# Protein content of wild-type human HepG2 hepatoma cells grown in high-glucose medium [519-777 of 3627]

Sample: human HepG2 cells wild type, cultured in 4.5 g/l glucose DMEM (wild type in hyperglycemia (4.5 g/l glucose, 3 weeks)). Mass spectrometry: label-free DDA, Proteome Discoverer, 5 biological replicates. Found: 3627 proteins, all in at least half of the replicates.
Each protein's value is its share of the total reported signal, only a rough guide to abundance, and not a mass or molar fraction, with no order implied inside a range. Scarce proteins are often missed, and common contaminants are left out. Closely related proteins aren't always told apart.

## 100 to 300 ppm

| gene | accession | protein |
| --- | --- | --- |
| AASS | Q9UDR5 | Alpha-aminoadipic semialdehyde synthase, mitochondrial |
| ABCB1 | P08183 | ATP-dependent translocase ABCB1 |
| ACOX1 | Q15067 | Peroxisomal acyl-coenzyme A oxidase 1 |
| ACP1 | P24666 | Low molecular weight phosphotyrosine protein phosphatase |
| AKR1A1 | P14550 | Aldo-keto reductase family 1 member A1 |
| ALCAM | Q13740 | CD166 antigen |
| ALDH5A1 | P51649 | Succinate-semialdehyde dehydrogenase, mitochondrial |
| ANPEP | P15144 | Aminopeptidase N |
| API5 | Q9BZZ5 | Apoptosis inhibitor 5 |
| APRT | P07741 | Adenine phosphoribosyltransferase |
| ARCN1 | P48444 | Coatomer subunit delta |
| ARID3A | Q99856 | AT-rich interactive domain-containing protein 3A |
| ASAH1 | Q13510 | Acid ceramidase |
| ATP1B1 | P05026 | Sodium/potassium-transporting ATPase subunit beta-1 |
| ATP1B3 | P54709 | Sodium/potassium-transporting ATPase subunit beta-3 |
| ATP5F1D | P30049 | ATP synthase F(1) complex subunit delta, mitochondrial |
| ATP5ME | P56385 | ATP synthase F(0) complex subunit e, mitochondrial |
| ATP6V1B2 | P21281 | V-type proton ATPase subunit B, brain isoform |
| BAIAP2 | Q9UQB8 | BAR/IMD domain-containing adapter protein 2 |
| BCAM | P50895 | Basal cell adhesion molecule |
| BUB3 | O43684 | Mitotic checkpoint protein BUB3 |
| C1QBP | Q07021 | Complement component 1 Q subcomponent-binding protein, mitochondrial |
| C3 | P01024 | Complement C3 |
| CAPRIN1 | Q14444 | Caprin-1 |
| CAPZA1 | P52907 | F-actin-capping protein subunit alpha-1 |
| CAPZB | P47756 | F-actin-capping protein subunit beta |
| CBX3 | Q13185 | Chromobox protein homolog 3 |
| CCDC47 | Q96A33 | PAT complex subunit CCDC47 |
| CDC42 | P60953 | Cell division control protein 42 homolog |
| CDC5L | Q99459 | Cell division cycle 5-like protein |
| CNPY2 | Q9Y2B0 | Protein canopy homolog 2 |
| COLGALT1 | Q8NBJ5 | Procollagen galactosyltransferase 1 |
| CORO1C | Q9ULV4 | Coronin-1C |
| COX6B1 | P14854 | Cytochrome c oxidase subunit 6B1 |
| CPD | O75976 | Carboxypeptidase D |
| CPNE1 | Q99829 | Copine-1 |
| CPOX | P36551 | Oxygen-dependent coproporphyrinogen-III oxidase, mitochondrial |
| CPPED1 | Q9BRF8 | Serine/threonine-protein phosphatase CPPED1 |
| CPSF6 | Q16630 | Cleavage and polyadenylation specificity factor subunit 6 |
| CSTF2 | P33240 | Cleavage stimulation factor subunit 2 |
| CTNND1 | O60716 | Catenin delta-1 |
| DCXR | Q7Z4W1 | L-xylulose reductase |
| DDX21 | Q9NR30 | Nucleolar RNA helicase 2 |
| DDX41 | Q9UJV9 | Probable ATP-dependent RNA helicase DDX41 |
| DDX46 | Q7L014 | Probable ATP-dependent RNA helicase DDX46 |
| DNAJB1 | P25685 | DnaJ homolog subfamily B member 1 |
| DNAJB11 | Q9UBS4 | DnaJ homolog subfamily B member 11 |
| DNAJC3 | Q13217 | DnaJ homolog subfamily C member 3 |
| DSG2 | Q14126 | Desmoglein-2 |
| EEA1 | Q15075 | Early endosome antigen 1 |
| EFHD2 | Q96C19 | EF-hand domain-containing protein D2 |
| EHHADH | Q08426 | Peroxisomal bifunctional enzyme |
| EIF2S1 | P05198 | Eukaryotic translation initiation factor 2 subunit 1 |
| EIF2S3 | P41091 | Eukaryotic translation initiation factor 2 subunit 3 |
| EIF3I | Q13347 | Eukaryotic translation initiation factor 3 subunit I |
| EIF5A | P63241 | Eukaryotic translation initiation factor 5A-1 |
| EIF6 | P56537 | Eukaryotic translation initiation factor 6 |
| ERP44 | Q9BS26 | Endoplasmic reticulum resident protein 44 |
| ESD | P10768 | S-formylglutathione hydrolase |
| EZR | P15311 | Ezrin |
| FARSB | Q9NSD9 | Phenylalanine--tRNA ligase beta subunit |
| FDPS | P14324 | Farnesyl pyrophosphate synthase |
| FOXK2 | Q01167 | Forkhead box protein K2 |
| FXN | Q16595 | Frataxin, mitochondrial |
| G3BP1 | Q13283 | Ras GTPase-activating protein-binding protein 1 |
| GALK1 | P51570 | Galactokinase |
| GART | P22102 | Trifunctional purine biosynthetic protein adenosine-3 |
| GATD3B | A0A0B4J2D5 | Glutamine amidotransferase-like class 1 domain-containing protein 3B, mitochondrial |
| GCLC | P48506 | Glutamate--cysteine ligase catalytic subunit |
| GGT1 | P19440 | Glutathione hydrolase 1 proenzyme |
| GK | P32189 | Glycerol kinase |
| GLO1 | Q04760 | Lactoylglutathione lyase |
| GMPS | P49915 | GMP synthase [glutamine-hydrolyzing] |
| GNL2 | Q13823 | Nucleolar GTP-binding protein 2 |
| GNL3 | Q9BVP2 | Guanine nucleotide-binding protein-like 3 |
| GPT2 | Q8TD30 | Alanine aminotransferase 2 |
| GSPT1 | P15170 | Eukaryotic peptide chain release factor GTP-binding subunit ERF3A |
| GSS | P48637 | Glutathione synthetase |
| GSTO1 | P78417 | Glutathione S-transferase omega-1 |
| H1-2 | P16403 | Histone H1.2 |
| HADH | Q16836 | Hydroxyacyl-coenzyme A dehydrogenase, mitochondrial |
| HCFC1 | P51610 | Host cell factor 1 |
| HDGF | P51858 | Hepatoma-derived growth factor |
| HINT1 | P49773 | Adenosine 5'-monophosphoramidase HINT1 |
| HMGA1 | P17096 | High mobility group protein HMG-I/HMG-Y |
| HMGB2 | P26583 | High mobility group protein B2 |
| HMGN2 | P05204 | Non-histone chromosomal protein HMG-17 |
| HNRNPUL1 | Q9BUJ2 | Heterogeneous nuclear ribonucleoprotein U-like protein 1 |
| HSD17B12 | Q53GQ0 | Very-long-chain 3-oxoacyl-CoA reductase |
| HSDL2 | Q6YN16 | Hydroxysteroid dehydrogenase-like protein 2 |
| HSPA4 | P34932 | Heat shock 70 kDa protein 4 |
| IDH3A | P50213 | Isocitrate dehydrogenase [NAD] subunit alpha, mitochondrial |
| IGF2BP2 | Q9Y6M1 | Insulin-like growth factor 2 mRNA-binding protein 2 |
| IGF2BP3 | O00425 | Insulin-like growth factor 2 mRNA-binding protein 3 |
| IGF2R | P11717 | Cation-independent mannose-6-phosphate receptor |
| IMPDH2 | P12268 | Inosine-5'-monophosphate dehydrogenase 2 |
| IVD | P26440 | Isovaleryl-CoA dehydrogenase, mitochondrial |
| JUP | P14923 | Junction plakoglobin |
| KIF5B | P33176 | Kinesin-1 heavy chain |
| KTN1 | Q86UP2 | Kinectin |
| LETM1 | O95202 | Mitochondrial proton/calcium exchanger protein |
| LGALS3 | P17931 | Galectin-3 |
| LRRC47 | Q8N1G4 | Leucine-rich repeat-containing protein 47 |
| MAN1A1 | P33908 | Mannosyl-oligosaccharide 1,2-alpha-mannosidase IA |
| MAPRE1 | Q15691 | Microtubule-associated protein RP/EB family member 1 |
| MARCKSL1 | P49006 | MARCKS-related protein |
| MAT1A | Q00266 | S-adenosylmethionine synthase isoform type-1 |
| MMUT | P22033 | Methylmalonyl-CoA mutase, mitochondrial |
| MPC1 | Q9Y5U8 | Mitochondrial pyruvate carrier 1 |
| MRPL15 | Q9P015 | Large ribosomal subunit protein uL15m |
| MRPL45 | Q9BRJ2 | Large ribosomal subunit protein mL45 |
| MRPS23 | Q9Y3D9 | Small ribosomal subunit protein mS23 |
| MTCH2 | Q9Y6C9 | Mitochondrial carrier homolog 2 |
| MYDGF | Q969H8 | Myeloid-derived growth factor |
| MYG1 | Q9HB07 | MYG1 exonuclease |
| MYO1B | O43795 | Unconventional myosin-Ib |
| NANS | Q9NR45 | N-acetylneuraminate-9-phosphate synthase |
| NAP1L4 | Q99733 | Nucleosome assembly protein 1-like 4 |
| NDUFA13 | Q9P0J0 | NADH dehydrogenase [ubiquinone] 1 alpha subcomplex subunit 13 |
| NDUFB10 | O96000 | NADH dehydrogenase [ubiquinone] 1 beta subcomplex subunit 10 |
| NDUFS2 | O75306 | NADH dehydrogenase [ubiquinone] iron-sulfur protein 2, mitochondrial |
| NDUFS3 | O75489 | NADH dehydrogenase [ubiquinone] iron-sulfur protein 3, mitochondrial |
| NDUFV1 | P49821 | NADH dehydrogenase [ubiquinone] flavoprotein 1, mitochondrial |
| NOP2 | P46087 | 28S rRNA (cytosine(4447)-C(5))-methyltransferase |
| NOP58 | Q9Y2X3 | Nucleolar protein 58 |
| NPEPPS | P55786 | Puromycin-sensitive aminopeptidase |
| NSF | P46459 | Vesicle-fusing ATPase |
| NUCB1 | Q02818 | Nucleobindin-1 |
| NUDC | Q9Y266 | Nuclear migration protein nudC |
| NUDT21 | O43809 | Cleavage and polyadenylation specificity factor subunit 5 |
| NUMA1 | Q14980 | Nuclear mitotic apparatus protein 1 |
| NUP153 | P49790 | Nuclear pore complex protein Nup153 |
| NUP210 | Q8TEM1 | Nuclear pore membrane glycoprotein 210 |
| NUP93 | Q8N1F7 | Nuclear pore complex protein Nup93 |
| NUTF2 | P61970 | Nuclear transport factor 2 |
| OAT | P04181 | Ornithine aminotransferase, mitochondrial |
| OGDH | Q02218 | 2-oxoglutarate dehydrogenase complex component E1 |
| OLA1 | Q9NTK5 | Obg-like ATPase 1 |
| PABPN1 | Q86U42 | Polyadenylate-binding protein 2 |
| PACSIN2 | Q9UNF0 | Protein kinase C and casein kinase substrate in neurons protein 2 |
| PAH | P00439 | Phenylalanine-4-hydroxylase |
| PCNA | P12004 | Proliferating cell nuclear antigen |
| PCNP | Q8WW12 | PEST proteolytic signal-containing nuclear protein |
| PDCD5 | O14737 | Programmed cell death protein 5 |
| PDHA1 | P08559 | Pyruvate dehydrogenase E1 component subunit alpha, somatic form, mitochondrial |
| PDIA5 | Q14554 | Protein disulfide-isomerase A5 |
| PGM1 | P36871 | Phosphoglucomutase-1 |
| PGM2 | Q96G03 | Phosphopentomutase |
| PMPCB | O75439 | Mitochondrial-processing peptidase subunit beta |
| PNPT1 | Q8TCS8 | Polyribonucleotide nucleotidyltransferase 1, mitochondrial |
| PPIF | P30405 | Peptidyl-prolyl cis-trans isomerase F, mitochondrial |
| PPP2R1A | P30153 | Serine/threonine-protein phosphatase 2A 65 kDa regulatory subunit A alpha isoform |
| PRKACA | P17612 | cAMP-dependent protein kinase catalytic subunit alpha |
| PRKAR2A | P13861 | cAMP-dependent protein kinase type II-alpha regulatory subunit |
| PRPF19 | Q9UMS4 | Pre-mRNA-processing factor 19 |
| PSMA5 | P28066 | Proteasome subunit alpha type-5 |
| PSMA7 | O14818 | Proteasome subunit alpha type-7 |
| PSMC2 | P35998 | 26S proteasome regulatory subunit 7 |
| PSMC3 | P17980 | 26S proteasome regulatory subunit 6A |
| PSMC4 | P43686 | 26S proteasome regulatory subunit 6B |
| PSMC6 | P62333 | 26S proteasome regulatory subunit 10B |
| PSMD1 | Q99460 | 26S proteasome non-ATPase regulatory subunit 1 |
| PSMD2 | Q13200 | 26S proteasome non-ATPase regulatory subunit 2 |
| PSME1 | Q06323 | Proteasome activator complex subunit 1 |
| PSME2 | Q9UL46 | Proteasome activator complex subunit 2 |
| PSPC1 | Q8WXF1 | Paraspeckle component 1 |
| PSPH | P78330 | Phosphoserine phosphatase |
| PUF60 | Q9UHX1 | Poly(U)-binding-splicing factor PUF60 |
| PYCR2 | Q96C36 | Pyrroline-5-carboxylate reductase 2 |
| PYGB | P11216 | Glycogen phosphorylase, brain form |
| PYGL | P06737 | Glycogen phosphorylase, liver form |
| RAB11B | Q15907 | Ras-related protein Rab-11B |
| RAB5C | P51148 | Ras-related protein Rab-5C |
| RAB7A | P51149 | Ras-related protein Rab-7a |
| RAE1 | P78406 | mRNA export factor RAE1 |
| RANBP1 | P43487 | Ran-specific GTPase-activating protein |
| RANGAP1 | P46060 | Ran GTPase-activating protein 1 |
| RARS1 | P54136 | Arginine--tRNA ligase, cytoplasmic |
| RNPS1 | Q15287 | RNA-binding protein with serine-rich domain 1 |
| RPL10A | P62906 | Large ribosomal subunit protein uL1 |
| RPL17 | P18621 | Large ribosomal subunit protein uL22 |
| RPL22 | P35268 | Large ribosomal subunit protein eL22 |
| RPL23 | P62829 | Large ribosomal subunit protein uL14 |
| RPL26 | P61254 | Large ribosomal subunit protein uL24 |
| RPL27 | P61353 | Large ribosomal subunit protein eL27 |
| RPL31 | P62899 | Large ribosomal subunit protein eL31 |
| RPL32 | P62910 | Large ribosomal subunit protein eL32 |
| RPS15A | P62244 | Small ribosomal subunit protein uS8 |
| RPS17 | P08708 | Small ribosomal subunit protein eS17 |
| RPS23 | P62266 | Small ribosomal subunit protein uS12 |
| RPS28 | P62857 | Small ribosomal subunit protein eS28 |
| RPS9 | P46781 | Small ribosomal subunit protein uS4 |
| RSL1D1 | O76021 | Ribosomal L1 domain-containing protein 1 |
| RTN4 | Q9NQC3 | Reticulon-4 |
| RUVBL1 | Q9Y265 | RuvB-like 1 |
| RUVBL2 | Q9Y230 | RuvB-like 2 |
| SARS2 | Q9NP81 | Serine--tRNA ligase, mitochondrial |
| SART1 | O43290 | U4/U6.U5 tri-snRNP-associated protein 1 |
| SCCPDH | Q8NBX0 | Saccharopine dehydrogenase-like oxidoreductase |
| SCFD1 | Q8WVM8 | Sec1 family domain-containing protein 1 |
| SDF4 | Q9BRK5 | 45 kDa calcium-binding protein |
| SDHB | P21912 | Succinate dehydrogenase [ubiquinone] iron-sulfur subunit, mitochondrial |
| SEC23A | Q15436 | Protein transport protein Sec23A |
| SEC61B | P60468 | Protein transport protein Sec61 subunit beta |
| SEPTIN9 | Q9UHD8 | Septin-9 |
| SET | Q01105 | Protein SET |
| SF1 | Q15637 | Splicing factor 1 |
| SF3A3 | Q12874 | Splicing factor 3A subunit 3 |
| SLC25A1 | P53007 | Tricarboxylate transport protein, mitochondrial |
| SLC25A10 | Q9UBX3 | Mitochondrial dicarboxylate carrier |
| SLC25A11 | Q02978 | Mitochondrial 2-oxoglutarate/malate carrier protein |
| SLC25A6 | P12236 | ADP/ATP translocase 3 |
| SLC39A14 | Q15043 | Metal cation symporter ZIP14 |
| SLC7A5 | Q01650 | Large neutral amino acids transporter small subunit 1 |
| SMAP | O00193 | Small acidic protein |
| SMC3 | Q9UQE7 | Structural maintenance of chromosomes protein 3 |
| SNRPA | P09012 | U1 small nuclear ribonucleoprotein A |
| SNRPB | P14678 | Small nuclear ribonucleoprotein-associated proteins B and B' |
| SNRPG | P62308 | Small nuclear ribonucleoprotein G |
| SNX6 | Q9UNH7 | Sorting nexin-6 |
| SON | P18583 | Protein SON |
| SPCS3 | P61009 | Signal peptidase complex subunit 3 |
| SRM | P19623 | Spermidine synthase |
| SRP9 | P49458 | Signal recognition particle 9 kDa protein |
| SRPRB | Q9Y5M8 | Signal recognition particle receptor subunit beta |
| SRRT | Q9BXP5 | Serrate RNA effector molecule homolog |
| SRSF10 | O75494 | Serine/arginine-rich splicing factor 10 |
| SSR1 | P43307 | Translocon-associated protein subunit alpha |
| STOM | P27105 | Stomatin |
| SUCLA2 | Q9P2R7 | Succinate--CoA ligase [ADP-forming] subunit beta, mitochondrial |
| SUGT1 | Q9Y2Z0 | Protein SGT1 homolog |
| SUMO1 | P63165 | Small ubiquitin-related modifier 1 |
| SYNCRIP | O60506 | Heterogeneous nuclear ribonucleoprotein Q |
| TAF15 | Q92804 | TATA-binding protein-associated factor 2N |
| TARS1 | P26639 | Threonine--tRNA ligase 1, cytoplasmic |
| TFRC | P02786 | Transferrin receptor protein 1 |
| TJP1 | Q07157 | Tight junction protein 1 |
| TMED5 | Q9Y3A6 | Transmembrane emp24 domain-containing protein 5 |
| TMED9 | Q9BVK6 | Transmembrane emp24 domain-containing protein 9 |
| TMX1 | Q9H3N1 | Thioredoxin-related transmembrane protein 1 |
| TOR1AIP1 | Q5JTV8 | Torsin-1A-interacting protein 1 |
| TPD52L2 | O43399 | Tumor protein D54 |
| TPP2 | P29144 | Tripeptidyl-peptidase 2 |
| TPT1 | P13693 | Translationally-controlled tumor protein |
| TUBB3 | Q13509 | Tubulin beta-3 chain |
| TXNDC12 | O95881 | Thioredoxin domain-containing protein 12 |
| TXNRD1 | Q16881 | Thioredoxin reductase 1, cytoplasmic |
| U2AF2 | P26368 | Splicing factor U2AF 65 kDa subunit |
| U2SURP | O15042 | U2 snRNP-associated SURP motif-containing protein |
| UBA2 | Q9UBT2 | SUMO-activating enzyme subunit 2 |
| UBE2N | P61088 | Ubiquitin-conjugating enzyme E2 N |
| UPF2 | Q9HAU5 | Regulator of nonsense transcripts 2 |
| USP7 | Q93009 | Ubiquitin carboxyl-terminal hydrolase 7 |
| VAPA | Q9P0L0 | Vesicle-associated membrane protein-associated protein A |
| VAPB | O95292 | Vesicle-associated membrane protein-associated protein B/C |
| WDR43 | Q15061 | WD repeat-containing protein 43 |
| WTAP | Q15007 | Pre-mRNA-splicing regulator WTAP |
| XRN2 | Q9H0D6 | 5'-3' exoribonuclease 2 |
| YWHAQ | P27348 | 14-3-3 protein theta |